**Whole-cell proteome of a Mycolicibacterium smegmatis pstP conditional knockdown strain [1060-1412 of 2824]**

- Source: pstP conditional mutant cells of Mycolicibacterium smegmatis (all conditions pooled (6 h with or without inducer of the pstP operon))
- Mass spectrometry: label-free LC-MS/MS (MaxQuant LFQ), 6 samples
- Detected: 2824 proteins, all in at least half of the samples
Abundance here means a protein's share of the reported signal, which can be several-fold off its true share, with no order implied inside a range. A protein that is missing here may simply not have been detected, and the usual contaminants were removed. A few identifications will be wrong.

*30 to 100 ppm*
Symbol	Description
ackA	Acetate kinase
acpS	Holo-[acyl-carrier-protein] synthase
alc	Probable allantoicase
alr	Alanine racemase
arcA	Arginine deiminase
argR	Arginine repressor
aroQ	Dehydroquinase dehydratase, type II
cheR	CheR methyltransferase, SAM binding domain protein
coaA	Pantothenate kinase
cobH	Precorrin-8X methylmutase
cobIJ	Cobalamin biosynthesis protein cobIJ
cobO	Cob(I)alamin adenosyltransferase
cobT	Nicotinate-nucleotide--dimethylbenzimidazole phosphoribosyltransferase
cpfC	Coproporphyrin III ferrochelatase
cstA	Carbon starvation protein A
cyp123	Cytochrome P450
dcd	dCTP deaminase, dUMP-forming
dctA	Aerobic C4-dicarboxylate transport protein
ddl	D-alanine--D-alanine ligase
dgt	Deoxyguanosinetriphosphate triphosphohydrolase-like protein
dthD	D-threitol dehydrogenase
eccE1	ESX-1 secretion system protein EccE1
eda	2-dehydro-3-deoxyphosphogluconate aldolase/4-hydroxy-2-oxoglutarate aldolase
edd	6-phosphogluconate dehydratase
egtE	Probable hercynylcysteine sulfoxide lyase
eltD	Erythritol/L-threitol dehydrogenase
embB	Integral membrane indolylacetylinositol arabinosyltransferase EmbB
embC	Integral membrane indolylacetylinositol arabinosyltransferase EmbC
ephA	Epoxide hydrolase
ephD	Short chain dehydrogenase
era	GTPase Era
fabG	3-oxoacyl-(Acyl-carrier-protein) reductase
fabG3	3-alpha-(Or 20-beta)-hydroxysteroid dehydrogenase
fadD28	Acyl-CoA synthase
fadE8	Acyl-CoA dehydrogenase
ftsX	Cell division protein FtsX
ftsY	Signal recognition particle receptor FtsY
glgM	Alpha-maltose-1-phosphate synthase
gpsA2	Glycerol-3-phosphate dehydrogenase
hisE	Phosphoribosyl-ATP pyrophosphatase
hisH	Imidazole glycerol phosphate synthase subunit HisH
hrcA	Heat-inducible transcription repressor HrcA
hrpA	ATP-dependent helicase HrpA
htpX	Protease HtpX homolog
hutU	Urocanate hydratase
ilvA	L-threonine dehydratase
impA	Inositol-1-monophosphatase ImpA
iolG	Inositol 2-dehydrogenase
katA	Catalase
kshA	3-ketosteroid-9-alpha-monooxygenase, oxygenase component
lipB	Octanoyltransferase
lipT	Carboxylic ester hydrolase
lppH	Putative conserved lipoprotein lpph
lppW	Beta-lactamase
lpqG	Lipoprotein lpqG
menD	2-succinyl-5-enolpyruvyl-6-hydroxy-3-cyclohexene-1-carboxylate synthase
menG	Demethylmenaquinone methyltransferase
mnmA	tRNA-specific 2-thiouridylase MnmA
moaC	Cyclic pyranopterin monophosphate synthase accessory protein
moaE	Molybdopterin converting factor, subunit 2
mshA	D-inositol 3-phosphate glycosyltransferase
MSMEG_0061	Ftsk/spoiiie family protein
MSMEG_0070	Uncharacterized protein
MSMEG_0091	Putative transcriptional regulator
MSMEG_0093	Putative S-adenosyl-L-methionine-dependent methyltransferase MSMEG_0093
MSMEG_0095	Putative S-adenosyl-L-methionine-dependent methyltransferase MSMEG_0095/MSMEI_0092
MSMEG_0097	Oxidoreductase, zinc-binding dehydrogenase family protein
MSMEG_0120	Probable transcriptional regulatory protein
MSMEG_0121	Rhamnolipids biosynthesis 3-oxoacyl-[acyl-carrier-protein] reductase
MSMEG_0129	Cyclase/dehydrase family protein
MSMEG_0146	Mosc domain protein
MSMEG_0211	ABC transporter, ATP-binding protein
MSMEG_0219	RNA polymerase sigma factor
MSMEG_0238	CoA binding domain protein
MSMEG_0251	NYN domain-containing protein
MSMEG_0392	Putative glycosyl transferase
MSMEG_0394	Uncharacterized protein
MSMEG_0417	Putative succinate dehydrogenase iron-sulfur subunit
MSMEG_0436	Allophanate hydrolase subunit 1
MSMEG_0441	Mycothiol-dependent maleylpyruvate isomerase metal-binding domain-containing protein
MSMEG_0445	Amidohydrolase family protein
MSMEG_0455	Aldehyde Dehydrogenase
MSMEG_0471	Transcriptional regulator LysR family protein
MSMEG_0505	Probable sugar ABC transporter, substrate-binding protein, putative
MSMEG_0546	Methyltransferase type 11
MSMEG_0580	Acyl-CoA thioesterase
MSMEG_0600	Dehydrogenase
MSMEG_0628	Amidohydrolase 2
MSMEG_0682	Mycothiol-dependent maleylpyruvate isomerase metal-binding domain-containing protein
MSMEG_0790	Hydrolase, NUDIX family protein
MSMEG_0794	SGNH hydrolase-type esterase domain-containing protein
MSMEG_0834	Putative tuberculin related peptide
MSMEG_0867	HAD-superfamily hydrolase, subfamily IIA
MSMEG_0894	Dihydrodipicolinate reductase
MSMEG_0897	Four-carbon acid sugar kinase family protein
MSMEG_0915	Polyphosphate kinase 2 superfamily protein
MSMEG_0918	Transcriptional regulator, XRE family
MSMEG_0924	Hydrolase, carbon-nitrogen family protein
MSMEG_0934	Histidine kinase
MSMEG_0939	Ppx/GppA phosphatase family protein
MSMEG_0978	Aminotransferase class V
MSMEG_0982	Immunogenic protein
MSMEG_0987	Transmembrane protein
MSMEG_1006	Aminoglycoside phosphotransferase
MSMEG_1013	ATP-binding protein
MSMEG_1021	Glyoxalase/bleomycin resistance protein/dioxygenase
MSMEG_1029	Probable transcriptional regulatory protein
MSMEG_1052	Amino acid carrier protein
MSMEG_1078	Hydrolase
MSMEG_1112	Aconitate hydratase
MSMEG_1131	Tryptophan-rich sensory protein
MSMEG_1191	DUF5652 domain-containing protein
MSMEG_1210	HTH OST-type domain-containing protein
MSMEG_1226	Sulfatase-modifying factor 1
MSMEG_1244	Uncharacterized protein
MSMEG_1252	DNA helicase
MSMEG_1296	Uricase
MSMEG_1374	Ribose ABC transporter, periplasmic binding protein
MSMEG_1397	Transcription regulator, TetR family
MSMEG_1417	Glyoxalase family protein
MSMEG_1479	Putative S-adenosyl-L-methionine-dependent methyltransferase MSMEG_1479/MSMEI_1443
MSMEG_1482	Putative S-adenosyl-L-methionine-dependent methyltransferase MSMEG_1482/MSMEI_1446
MSMEG_1514	Luciferase-like domain-containing protein
MSMEG_1529	Cutinase
MSMEG_1546	Coenzyme B12-dependent glycerol dehydrogenase small subunit
MSMEG_1565	Transcriptional regulator, TetR family protein
MSMEG_1621	Pyrimidine-specific ribonucleoside hydrolase RihA
MSMEG_1637	Histidine kinase
MSMEG_1734	Gamma-glutamylcyclotransferase
MSMEG_1882	Diacylglycerol O-acyltransferase
MSMEG_1884	Uncharacterized protein
MSMEG_1891	Abasic site processing protein
MSMEG_1894	Short chain dehydrogenase
MSMEG_1920	Diacylglycerol kinase catalytic region
MSMEG_1925	Isochorismate synthase DhbC
MSMEG_1926	Phosphoglycerate mutase family protein
MSMEG_1940	Hydrolase, alpha/beta fold family protein
MSMEG_1945	Ion channel membrane protein
MSMEG_1950	CsbD family protein
MSMEG_1958	PDZ domain family protein
MSMEG_2019	Short-chain dehydrogenase/reductase SDR
MSMEG_2027	Mycobacterium tuberculosis paralogous family 11
MSMEG_2037	Luciferase-like domain-containing protein
MSMEG_2038	Flavin-binding monooxygenase
MSMEG_2164	GntR family regulatory protein
MSMEG_2173	GntR-family protein transcriptional regulator
MSMEG_2192	PAS domain-containing protein
MSMEG_2207	Beta-ketothiolase
MSMEG_2261	DUF1641 domain-containing protein
MSMEG_2349	Glycoside hydrolase, family 57
MSMEG_2357	Cysteine desulfurase
MSMEG_2360	4-coumarate CoA ligase
MSMEG_2369	LppZ protein
MSMEG_2381	Peptidase S9 prolyl oligopeptidase catalytic domain-containing protein
MSMEG_2417	Metal-binding protein, possibly nucleic-acid binding protein
MSMEG_2444	Dienelactone hydrolase
MSMEG_2458	Putative substrate-binding protein, ABC-type transporter
MSMEG_2497	Amidase
MSMEG_2595	Gamma-glutamylisopropylamide synthetase
MSMEG_2598	Short chain dehydrogenase
MSMEG_2614	ElaA protein
MSMEG_2698	Limonene-1,2-epoxide hydrolase domain-containing protein
MSMEG_2787	Riboflavin biosynthesis protein RibD
MSMEG_2926	Glycine betaine/L-proline ABC transporter
MSMEG_2942	Glyoxalase/bleomycin resistance protein/dioxygenase
MSMEG_3000	Conserved membrane glycine rich protein
MSMEG_3004	Hemerythrin HHE cation binding domain protein
MSMEG_3019	Zinc-ribbon domain-containing protein
MSMEG_3040	Beta-lactamase
MSMEG_3079	Nucleotide-binding protein MSMEG_3079/MSMEI_3001
MSMEG_3080	Putative gluconeogenesis factor
MSMEG_3107	O-ureido-D-serine cyclo-ligase
MSMEG_3126	SUF system FeS assembly protein
MSMEG_3214	Restriction endonuclease
MSMEG_3237	ATP-binding protein
MSMEG_3250	ABC transporter, ATP-binding protein
MSMEG_3278	DUF385 domain-containing protein
MSMEG_3309	Tryptophan synthase
MSMEG_3335	Transcriptional regulator, IclR family
MSMEG_3376	Beta-lactamase
MSMEG_3430	Methyltransferase type 11
MSMEG_3434	Peptidyl-prolyl cis-trans isomerase
MSMEG_3464	Alcohol dehydrogenase
MSMEG_3465	Acyl-CoA ligase FadD31
MSMEG_3483	Mosc domain protein
MSMEG_3492	Phosphodiesterase
MSMEG_3528	ErfK/YbiS/YcfS/YnhG family protein
MSMEG_3558	Carboxymethylenebutenolidase
MSMEG_3575	CMP/dCMP deaminase, zinc-binding protein
MSMEG_3576	Alpha amylase catalytic region
MSMEG_3609	Hydride transferase 1
MSMEG_3655	ABC transporter domain protein
MSMEG_3657	Putative fumarate reductase/succinate dehydrogenase
MSMEG_3733	Glutathione peroxidase
MSMEG_3745	MutT/nudix family protein
MSMEG_3782	Endoribonuclease L-PSP
MSMEG_3795	Recombinase RecA
MSMEG_3822	Regulatory protein GntR, HTH
MSMEG_3855	Lipoprotein
MSMEG_3861	Amidohydrolase 3
MSMEG_3885	DEAD/DEAH box helicase
MSMEG_3906	tRNA (Adenine-N(1)-)-methyltransferase
MSMEG_4121	GntR family transcriptional regulator
MSMEG_4221	Laccase domain protein
MSMEG_4251	Cyclase/dehydrase
MSMEG_4256	NLP/P60 family protein
MSMEG_4284	NAD dependent epimerase/dehydratase
MSMEG_4305	Phosphoglycerate mutase
MSMEG_4320	Alkyl hydroperoxide reductase/ Thiol specific antioxidant/ Mal allergen
MSMEG_4349	Conserved hypothetical proline rich protein
MSMEG_4379	Isochorismatase hydrolase
MSMEG_4471	MarR-family protein transcriptional regulator
MSMEG_4538	Cysteine desulfurase
MSMEG_4553	GAF domain, putative
MSMEG_4560	ABC Fe3+-siderophores transporter, periplasmic binding protein
MSMEG_4563	GCN5-related N-acetyltransferase
MSMEG_4579	Phosphoglycerate mutase
MSMEG_4631	DUF937 domain-containing protein
MSMEG_4647	Carbohydrate kinase, PfkB, putative
MSMEG_4703	Glycerol-3-phosphate acyltransferase
MSMEG_4704	Acyltransferase family protein
MSMEG_4705	Diacylglycerol O-acyltransferase
MSMEG_4849	Carveol dehydrogenase
MSMEG_4908	Endo-type 6-aminohexanoate oligomer hydrolase
MSMEG_4953	Putative transcriptional regulator
MSMEG_4962	Monooxygenase FAD-binding protein
MSMEG_4969	Putative two-component system response regulator, LuxR family
MSMEG_4977	3(2),5-bisphosphate nucleotidase, putative
MSMEG_5028	HIT family protein
MSMEG_5029	Alkanal monooxygenase alpha chain
MSMEG_5030	Deazaflavin-dependent nitroreductase family protein
MSMEG_5065	Mg/Co/Ni transporter MgtE
MSMEG_5088	Tetratricopeptide repeat family protein
MSMEG_5089	Uncharacterized protein
MSMEG_5102	ABC transporter ATP-binding protein
MSMEG_5117	L-proline dehydrogenase
MSMEG_5130	Probable monoacyl phosphatidylinositol tetramannoside-binding protein LpqW
MSMEG_5155	Nitroreductase
MSMEG_5156	Base excision DNA repair protein, HhH-GPD family protein
MSMEG_5164	Zinc-binding alcohol dehydrogenase family protein
MSMEG_5182	2-Nitropropane dioxygenase
MSMEG_5191	Carbonic anhydrase/acetyltransferase isoleucine patch superfamily-like protein
MSMEG_5215	Deazaflavin-dependent nitroreductase family protein
MSMEG_5221	GCN5-related N-acetyltransferase
MSMEG_5275	Conserved transmembrane protein
MSMEG_5283	Hydrolase, CocE/NonD family protein
MSMEG_5285	Patatin
MSMEG_5291	Acyl-CoA synthase
MSMEG_5335	Formamidase
MSMEG_5352	N-acetyltransferase domain-containing protein
MSMEG_5401	Polyketide cyclase / dehydrase and lipid transport
MSMEG_5454	Choloylglycine hydrolase
MSMEG_5477	2-hydroxy-3-oxopropionate reductase
MSMEG_5486	Peptidase S1 and S6, chymotrypsin/Hap
MSMEG_5504	Conserved secreted protein
MSMEG_5509	Metallo-beta-lactamase domain-containing protein
MSMEG_5511	von Willebrand factor type A
MSMEG_5544	Oxidoreductase, short chain dehydrogenase/reductase family protein
MSMEG_5545	DNA glycosylase
MSMEG_5576	D-mannonate oxidoreductase
MSMEG_5614	3-keto-5-aminohexanoate cleavage enzyme
MSMEG_5615	DUF985 domain-containing protein
MSMEG_5696	Cold-shock DNA-binding domain protein
MSMEG_5705	Helicase XPB/Ssl2 N-terminal domain-containing protein
MSMEG_5728	Polysaccharide deacetylase family protein
MSMEG_5733	Putative universal stress protein UspA
MSMEG_5792	Peroxynitrite isomerase 2
MSMEG_5797	DUF3073 domain-containing protein
MSMEG_5816	DoxX family protein
MSMEG_5829	Dyp-type peroxidase
MSMEG_5849	RelA/SpoT domain protein
MSMEG_5920	Coenzyme F420-dependent oxidoreductase
MSMEG_5931	Short chain dehydrogenase
MSMEG_6020	D-xylose-binding periplasmic protein
MSMEG_6029	Serine aminopeptidase S33 domain-containing protein
MSMEG_6071	Metallo-beta-lactamase superfamily protein
MSMEG_6112	Hydrolase
MSMEG_6129	Histidine kinase/HSP90-like ATPase domain-containing protein
MSMEG_6141	D-amino acid aminohydrolase
MSMEG_6202	Secreted protein
MSMEG_6203	Cysteine synthase/cystathionine beta-synthase
MSMEG_6207	Polyketide cyclase / dehydrase and lipid transport
MSMEG_6212	Hemerythrin HHE cation binding domain subfamily protein, putative
MSMEG_6214	GatB/Yqey domain protein
MSMEG_6276	Mur ligase family protein
MSMEG_6277	Cobyric acid synthase
MSMEG_6283	FAD binding domain protein
MSMEG_6362	Quinone oxidoreductase
MSMEG_6388	Probable arabinosyltransferase B
MSMEG_6402	Decaprenylphosphoryl-5-phosphoribose phosphatase
MSMEG_6407	Cof-like hydrolase
MSMEG_6416	Phosphoglycerate mutase
MSMEG_6425	Rhodanese-like domain protein
MSMEG_6438	Histone-like protein Hns
MSMEG_6483	Methyltransferase type 11
MSMEG_6499	DUF427 domain-containing protein
MSMEG_6519	Pyridoxamine 5-phosphate oxidase family protein
MSMEG_6521	Sulfate/thiosulfate import ATP-binding protein CysA 2
MSMEG_6558	Enoyl-CoA hydratase/isomerase
MSMEG_6574	Peroxynitrite isomerase 1
MSMEG_6602	Oxidoreductase
MSMEG_6757	Glycerol operon regulatory protein
MSMEG_6760	Activator of Hsp90 ATPase 1-like protein
MSMEG_6791	3-hydroxyacyl-CoA dehydrogenase
MSMEG_6802	ABC transporter ATP-binding protein
MSMEG_6913	Putative transcriptional regulatory protein
MSMEG_6939	Chromosome partitioning protein ParA
mtnP	S-methyl-5'-thioadenosine phosphorylase
murD	UDP-N-acetylmuramoylalanine--D-glutamate ligase
nucS	Endonuclease NucS
oppD	ABC transporter, ATP-binding protein OppD
otsB	Trehalose 6-phosphate phosphatase
patA	Phosphatidylinositol mannoside acyltransferase
pcaC	4-carboxymuconolactone decarboxylase domain protein
pdxT	Pyridoxal 5'-phosphate synthase subunit PdxT
pknA	Serine/threonine protein kinase PknA
pknF	Serine/threonine protein kinase
potA	Spermidine/putrescine import ATP-binding protein PotA
prfC	Peptide chain release factor 3
psd	Phosphatidylserine decarboxylase proenzyme
pstB	Phosphate import ATP-binding protein PstB
punA	Purine nucleoside phosphorylase
purE	N5-carboxyaminoimidazole ribonucleotide mutase
purU	Formyltetrahydrofolate deformylase
pyrD	Dihydroorotate dehydrogenase (quinone)
pyrR	Bifunctional protein PyrR
relA	GTP pyrophosphokinase
ribD	Bifunctional riboflavin biosynthesis protein ribG: diaminohydroxyphosphoribosylaminopyrimidine deaminase + 5-amino-6-(5-phosphoribosylamino) uracil reductase
rimM	Ribosome maturation factor RimM
rocD	Ornithine--oxo-acid transaminase
rsmH	Ribosomal RNA small subunit methyltransferase H
saeA	Putative ESX-1 scaffolding and assembly protein SaeA
sdhD	Succinate dehydrogenase hydrophobic membrane anchor protein SdhD
selA	L-seryl-tRNA(Sec) selenium transferase
selD	Selenide, water dikinase
sir2	NAD-dependent protein deacylase Sir2
smc	Chromosome partition protein Smc
sun	Ribosomal RNA small subunit methyltransferase B
tam	Trans-aconitate 2-methyltransferase
tesB-1	Acyl-CoA thioesterase II
thiL	Thiamine-monophosphate kinase
thpD	Ectoine hydroxylase
thrB	Homoserine kinase
topoM	Topoisomerase subunit TopoM
topoN	Topoisomerase subunit TopoN
trmB	tRNA (guanine-N(7)-)-methyltransferase
trmD	tRNA (guanine-N(1)-)-methyltransferase
tsaD	tRNA N6-adenosine threonylcarbamoyltransferase
ttfA	Trehalose monomycolate transport factor A
ureG	Urease accessory protein UreG
xfp	Probable phosphoketolase
xth	Exodeoxyribonuclease III
ydiU	Protein nucleotidyltransferase YdiU